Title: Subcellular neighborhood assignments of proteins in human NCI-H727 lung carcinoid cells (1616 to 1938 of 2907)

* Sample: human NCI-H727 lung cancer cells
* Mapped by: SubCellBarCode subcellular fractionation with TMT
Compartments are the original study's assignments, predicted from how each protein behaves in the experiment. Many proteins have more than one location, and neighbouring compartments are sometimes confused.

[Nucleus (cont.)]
{"Gene": "KIAA1211", "Note": ""}
{"Gene": "KIAA1958", "Note": ""}
{"Gene": "KIF17", "Note": "UniProt's location: cytoplasm and cytoskeleton"}
{"Gene": "KIF20A", "Note": "UniProt's location: Golgi and cytoplasm"}
{"Gene": "KIF22", "Note": ""}
{"Gene": "KIF23", "Note": ""}
{"Gene": "KIF4A", "Note": ""}
{"Gene": "KIFC1", "Note": ""}
{"Gene": "KIN", "Note": ""}
{"Gene": "KLF13", "Note": ""}
{"Gene": "KLF16", "Note": ""}
{"Gene": "KLF3", "Note": ""}
{"Gene": "KLF4", "Note": ""}
{"Gene": "KLF5", "Note": ""}
{"Gene": "KLF6", "Note": ""}
{"Gene": "KMT2A", "Note": ""}
{"Gene": "KMT2B", "Note": ""}
{"Gene": "KMT2C", "Note": ""}
{"Gene": "KMT2D", "Note": ""}
{"Gene": "KMT2E", "Note": ""}
{"Gene": "KMT5A", "Note": ""}
{"Gene": "KMT5B", "Note": ""}
{"Gene": "KMT5C", "Note": ""}
{"Gene": "KRCC1", "Note": ""}
{"Gene": "KRI1", "Note": ""}
{"Gene": "KRR1", "Note": ""}
{"Gene": "L3MBTL2", "Note": ""}
{"Gene": "L3MBTL4", "Note": ""}
{"Gene": "LAD1", "Note": "UniProt's location: secreted and extracellular space"}
{"Gene": "LAMA4", "Note": "UniProt's location: secreted and extracellular space"}
{"Gene": "LAMB1", "Note": "UniProt's location: secreted and extracellular space"}
{"Gene": "LAMB2", "Note": "UniProt's location: secreted and extracellular space"}
{"Gene": "LAMC1", "Note": "UniProt's location: secreted and extracellular space"}
{"Gene": "LARP4", "Note": "UniProt's location: cytoplasm and stress granule"}
{"Gene": "LARS2", "Note": "UniProt's location: mitochondrion"}
{"Gene": "LAS1L", "Note": ""}
{"Gene": "LCOR", "Note": ""}
{"Gene": "LDB1", "Note": ""}
{"Gene": "LDHD", "Note": "UniProt's location: mitochondrion"}
{"Gene": "LENG1", "Note": ""}
{"Gene": "LEO1", "Note": ""}
{"Gene": "LGMN", "Note": "UniProt's location: lysosome"}
{"Gene": "LIAS", "Note": "UniProt's location: mitochondrion"}
{"Gene": "LIG1", "Note": ""}
{"Gene": "LIG3", "Note": ""}
{"Gene": "LIN37", "Note": ""}
{"Gene": "LIN52", "Note": ""}
{"Gene": "LIN54", "Note": ""}
{"Gene": "LIPT1", "Note": "UniProt's location: mitochondrion"}
{"Gene": "LIPT2", "Note": "UniProt's location: mitochondrion"}
{"Gene": "LMNA", "Note": ""}
{"Gene": "LMNB2", "Note": ""}
{"Gene": "LONP1", "Note": "UniProt's location: mitochondrion"}
{"Gene": "LOXL2", "Note": ""}
{"Gene": "LRIF1", "Note": ""}
{"Gene": "LRPAP1", "Note": "UniProt's location: rough endoplasmic reticulum lumen and endoplasmic reticulum"}
{"Gene": "LRR1", "Note": ""}
{"Gene": "LRWD1", "Note": ""}
{"Gene": "LSM10", "Note": ""}
{"Gene": "LSM11", "Note": ""}
{"Gene": "LSM4", "Note": ""}
{"Gene": "LSM6", "Note": ""}
{"Gene": "LTBP1", "Note": "UniProt's location: secreted and extracellular space"}
{"Gene": "LTBP2", "Note": "UniProt's location: secreted and extracellular space"}
{"Gene": "LUC7L", "Note": ""}
{"Gene": "LUC7L2", "Note": ""}
{"Gene": "LUC7L3", "Note": ""}
{"Gene": "LUZP1", "Note": ""}
{"Gene": "LYAR", "Note": ""}
{"Gene": "MAD1L1", "Note": ""}
{"Gene": "MAFK", "Note": ""}
{"Gene": "MAGEB2", "Note": ""}
{"Gene": "MAK16", "Note": ""}
{"Gene": "MALSU1", "Note": "UniProt's location: mitochondrion"}
{"Gene": "MAML1", "Note": ""}
{"Gene": "MAML3", "Note": ""}
{"Gene": "MAN2B2", "Note": "UniProt's location: secreted"}
{"Gene": "MANF", "Note": "UniProt's location: secreted and endoplasmic reticulum"}
{"Gene": "MAP7", "Note": "UniProt's location: cytoplasm and perinuclear region"}
{"Gene": "MAP7D1", "Note": "UniProt's location: cytoplasm and cytoskeleton"}
{"Gene": "MAP7D3", "Note": "UniProt's location: cytoplasm and cytoskeleton"}
{"Gene": "MARF1", "Note": "UniProt's location: peroxisome"}
{"Gene": "MATN3", "Note": "UniProt's location: secreted"}
{"Gene": "MATR3", "Note": ""}
{"Gene": "MAX", "Note": ""}
{"Gene": "MBD1", "Note": ""}
{"Gene": "MBD3", "Note": ""}
{"Gene": "MBD4", "Note": ""}
{"Gene": "MBD6", "Note": ""}
{"Gene": "MCCC1", "Note": "UniProt's location: mitochondrion"}
{"Gene": "MCCC2", "Note": "UniProt's location: mitochondrion"}
{"Gene": "MCM10", "Note": ""}
{"Gene": "MCM2", "Note": ""}
{"Gene": "MCM3", "Note": ""}
{"Gene": "MCM4", "Note": ""}
{"Gene": "MCM5", "Note": ""}
{"Gene": "MCM6", "Note": ""}
{"Gene": "MCM7", "Note": ""}
{"Gene": "MCRS1", "Note": ""}
{"Gene": "MDM2", "Note": ""}
{"Gene": "ME2", "Note": "UniProt's location: mitochondrion"}
{"Gene": "ME3", "Note": "UniProt's location: mitochondrion"}
{"Gene": "MECP2", "Note": ""}
{"Gene": "MECR", "Note": ""}
{"Gene": "MED1", "Note": ""}
{"Gene": "MED10", "Note": ""}
{"Gene": "MED11", "Note": ""}
{"Gene": "MED12", "Note": ""}
{"Gene": "MED13", "Note": ""}
{"Gene": "MED13L", "Note": ""}
{"Gene": "MED14", "Note": ""}
{"Gene": "MED16", "Note": ""}
{"Gene": "MED18", "Note": ""}
{"Gene": "MED19", "Note": ""}
{"Gene": "MED20", "Note": ""}
{"Gene": "MED21", "Note": ""}
{"Gene": "MED22", "Note": ""}
{"Gene": "MED23", "Note": ""}
{"Gene": "MED24", "Note": ""}
{"Gene": "MED25", "Note": ""}
{"Gene": "MED26", "Note": ""}
{"Gene": "MED27", "Note": ""}
{"Gene": "MED28", "Note": ""}
{"Gene": "MED29", "Note": ""}
{"Gene": "MED30", "Note": ""}
{"Gene": "MED31", "Note": ""}
{"Gene": "MED4", "Note": ""}
{"Gene": "MED6", "Note": ""}
{"Gene": "MED7", "Note": ""}
{"Gene": "MED8", "Note": ""}
{"Gene": "MED9", "Note": ""}
{"Gene": "MEF2A", "Note": ""}
{"Gene": "MEF2D", "Note": ""}
{"Gene": "MESD", "Note": "UniProt's location: endoplasmic reticulum"}
{"Gene": "METAP1D", "Note": "UniProt's location: mitochondrion"}
{"Gene": "METTL14", "Note": ""}
{"Gene": "METTL15", "Note": "UniProt's location: mitochondrion"}
{"Gene": "METTL18", "Note": ""}
{"Gene": "METTL8", "Note": "UniProt's location: mitochondrion"}
{"Gene": "MFAP1", "Note": ""}
{"Gene": "MGA", "Note": ""}
{"Gene": "MIER1", "Note": ""}
{"Gene": "MIER3", "Note": ""}
{"Gene": "MINPP1", "Note": "UniProt's location: endoplasmic reticulum and secreted"}
{"Gene": "MKI67", "Note": ""}
{"Gene": "MLLT1", "Note": ""}
{"Gene": "MLLT10", "Note": ""}
{"Gene": "MLYCD", "Note": "UniProt's location: cytoplasm and mitochondrion"}
{"Gene": "MMAA", "Note": "UniProt's location: mitochondrion and cytoplasm"}
{"Gene": "MMP11", "Note": "UniProt's location: secreted and extracellular space"}
{"Gene": "MMP13", "Note": "UniProt's location: secreted and extracellular space"}
{"Gene": "MMS22L", "Note": ""}
{"Gene": "MN1", "Note": ""}
{"Gene": "MNAT1", "Note": ""}
{"Gene": "MND1", "Note": ""}
{"Gene": "MNT", "Note": ""}
{"Gene": "MOCS1", "Note": ""}
{"Gene": "MORC2", "Note": ""}
{"Gene": "MORC3", "Note": ""}
{"Gene": "MORF4L1", "Note": ""}
{"Gene": "MORF4L2", "Note": ""}
{"Gene": "MOV10", "Note": ""}
{"Gene": "MPG", "Note": ""}
{"Gene": "MPHOSPH10", "Note": ""}
{"Gene": "MPHOSPH6", "Note": ""}
{"Gene": "MPHOSPH8", "Note": ""}
{"Gene": "MPLKIP", "Note": ""}
{"Gene": "MRE11", "Note": ""}
{"Gene": "MRFAP1", "Note": ""}
{"Gene": "MRGBP", "Note": ""}
{"Gene": "MRRF", "Note": "UniProt's location: mitochondrion"}
{"Gene": "MRTO4", "Note": ""}
{"Gene": "MSANTD2", "Note": ""}
{"Gene": "MSANTD4", "Note": ""}
{"Gene": "MSH2", "Note": ""}
{"Gene": "MSH3", "Note": ""}
{"Gene": "MSH6", "Note": ""}
{"Gene": "MSI2", "Note": "UniProt's location: cytoplasm"}
{"Gene": "MSL1", "Note": ""}
{"Gene": "MSL2", "Note": ""}
{"Gene": "MSL3", "Note": ""}
{"Gene": "MTF2", "Note": ""}
{"Gene": "MTFMT", "Note": "UniProt's location: mitochondrion"}
{"Gene": "MTG2", "Note": "UniProt's location: mitochondrion"}
{"Gene": "MTHFD1L", "Note": "UniProt's location: mitochondrion"}
{"Gene": "MTHFD2", "Note": "UniProt's location: mitochondrion"}
{"Gene": "MTIF3", "Note": "UniProt's location: mitochondrion"}
{"Gene": "MTO1", "Note": "UniProt's location: mitochondrion"}
{"Gene": "MTRF1", "Note": "UniProt's location: mitochondrion"}
{"Gene": "MTRF1L", "Note": "UniProt's location: mitochondrion"}
{"Gene": "MUS81", "Note": ""}
{"Gene": "MUT", "Note": ""}
{"Gene": "MVP", "Note": ""}
{"Gene": "MYBBP1A", "Note": ""}
{"Gene": "MYBL1", "Note": ""}
{"Gene": "MYBL2", "Note": ""}
{"Gene": "MYC", "Note": ""}
{"Gene": "MYDGF", "Note": "UniProt's location: secreted and endoplasmic reticulum"}
{"Gene": "MYEF2", "Note": ""}
{"Gene": "MYNN", "Note": ""}
{"Gene": "MYO16", "Note": "UniProt's location: cytoplasm"}
{"Gene": "MYSM1", "Note": ""}
{"Gene": "MYT1", "Note": ""}
{"Gene": "N4BP2L2", "Note": ""}
{"Gene": "NAB1", "Note": ""}
{"Gene": "NACC1", "Note": ""}
{"Gene": "NACC2", "Note": ""}
{"Gene": "NADK2", "Note": "UniProt's location: mitochondrion"}
{"Gene": "NAF1", "Note": ""}
{"Gene": "NAGA", "Note": "UniProt's location: lysosome"}
{"Gene": "NARS2", "Note": "UniProt's location: mitochondrion"}
{"Gene": "NAT10", "Note": ""}
{"Gene": "NBN", "Note": ""}
{"Gene": "NCAPH2", "Note": ""}
{"Gene": "NCBP1", "Note": ""}
{"Gene": "NCBP2", "Note": ""}
{"Gene": "NCL", "Note": ""}
{"Gene": "NCOA2", "Note": ""}
{"Gene": "NCOA3", "Note": ""}
{"Gene": "NCOA5", "Note": ""}
{"Gene": "NCOA6", "Note": ""}
{"Gene": "NCOR1", "Note": ""}
{"Gene": "NCOR2", "Note": ""}
{"Gene": "NELFA", "Note": ""}
{"Gene": "NELFE", "Note": ""}
{"Gene": "NENF", "Note": "UniProt's location: secreted and extracellular space"}
{"Gene": "NEPRO", "Note": ""}
{"Gene": "NEUROD1", "Note": ""}
{"Gene": "NFIA", "Note": ""}
{"Gene": "NFKBIL1", "Note": ""}
{"Gene": "NFRKB", "Note": ""}
{"Gene": "NFS1", "Note": ""}
{"Gene": "NFYA", "Note": ""}
{"Gene": "NFYC", "Note": ""}
{"Gene": "NGDN", "Note": ""}
{"Gene": "NID1", "Note": "UniProt's location: secreted and extracellular space"}
{"Gene": "NIFK", "Note": ""}
{"Gene": "NKAPD1", "Note": ""}
{"Gene": "NKRF", "Note": ""}
{"Gene": "NKTR", "Note": "UniProt's location: cell membrane"}
{"Gene": "NKX2-5", "Note": ""}
{"Gene": "NMNAT1", "Note": ""}
{"Gene": "NOC2L", "Note": ""}
{"Gene": "NOC3L", "Note": ""}
{"Gene": "NOC4L", "Note": ""}
{"Gene": "NOL10", "Note": ""}
{"Gene": "NOL11", "Note": ""}
{"Gene": "NOL4", "Note": ""}
{"Gene": "NOL4L", "Note": ""}
{"Gene": "NOL6", "Note": ""}
{"Gene": "NOL7", "Note": ""}
{"Gene": "NOL8", "Note": ""}
{"Gene": "NOL9", "Note": ""}
{"Gene": "NOLC1", "Note": ""}
{"Gene": "NOM1", "Note": ""}
{"Gene": "NONO", "Note": ""}
{"Gene": "NOP14", "Note": ""}
{"Gene": "NOP16", "Note": ""}
{"Gene": "NOP2", "Note": ""}
{"Gene": "NOP53", "Note": ""}
{"Gene": "NOP56", "Note": ""}
{"Gene": "NOP58", "Note": ""}
{"Gene": "NOTCH3", "Note": ""}
{"Gene": "NOVA1", "Note": ""}
{"Gene": "NOVA2", "Note": ""}
{"Gene": "NPAS3", "Note": ""}
{"Gene": "NPM1", "Note": ""}
{"Gene": "NPM2", "Note": ""}
{"Gene": "NPM3", "Note": ""}
{"Gene": "NPTX2", "Note": "UniProt's location: secreted"}
{"Gene": "NPTXR", "Note": "UniProt's location: membrane"}
{"Gene": "NR0B1", "Note": ""}
{"Gene": "NR1H3", "Note": ""}
{"Gene": "NRDE2", "Note": ""}
{"Gene": "NRF1", "Note": ""}
{"Gene": "NSA2", "Note": ""}
{"Gene": "NSD1", "Note": ""}
{"Gene": "NSD2", "Note": ""}
{"Gene": "NSD3", "Note": ""}
{"Gene": "NSL1", "Note": ""}
{"Gene": "NSMCE1", "Note": ""}
{"Gene": "NSMCE2", "Note": ""}
{"Gene": "NSMCE3", "Note": ""}
{"Gene": "NSMCE4A", "Note": ""}
{"Gene": "NSRP1", "Note": ""}
{"Gene": "NSUN2", "Note": ""}
{"Gene": "NT5DC2", "Note": "UniProt's location: cytoplasm"}
{"Gene": "NT5DC3", "Note": ""}
{"Gene": "NTHL1", "Note": ""}
{"Gene": "NTS", "Note": "UniProt's location: secreted and cytoplasmic vesicle"}
{"Gene": "NUAK2", "Note": ""}
{"Gene": "NUCB1", "Note": "UniProt's location: Golgi and cytoplasm"}
{"Gene": "NUCB2", "Note": ""}
{"Gene": "NUDT16L1", "Note": ""}
{"Gene": "NUDT19", "Note": "UniProt's location: peroxisome"}
{"Gene": "NUDT21", "Note": ""}
{"Gene": "NUFIP1", "Note": ""}
{"Gene": "NUFIP2", "Note": ""}
{"Gene": "NUMA1", "Note": ""}
{"Gene": "NUP107", "Note": ""}
{"Gene": "NUP133", "Note": ""}
{"Gene": "NUP155", "Note": ""}
{"Gene": "NUP160", "Note": ""}
{"Gene": "NUP188", "Note": ""}
{"Gene": "NUP205", "Note": ""}
{"Gene": "NUP210", "Note": ""}
{"Gene": "NUP214", "Note": ""}
{"Gene": "NUP35", "Note": ""}
{"Gene": "NUP50", "Note": ""}
{"Gene": "NUP85", "Note": ""}
{"Gene": "NUP93", "Note": ""}
{"Gene": "NUSAP1", "Note": ""}
{"Gene": "NVL", "Note": ""}
{"Gene": "NXF1", "Note": ""}
{"Gene": "NXT1", "Note": ""}
{"Gene": "NXT2", "Note": ""}
{"Gene": "OLFM1", "Note": "UniProt's location: secreted and synapse"}
{"Gene": "ORC1", "Note": ""}
{"Gene": "ORC2", "Note": ""}
{"Gene": "ORC3", "Note": ""}
{"Gene": "ORC5", "Note": ""}
{"Gene": "OSGEPL1", "Note": "UniProt's location: mitochondrion"}
{"Gene": "OTX1", "Note": ""}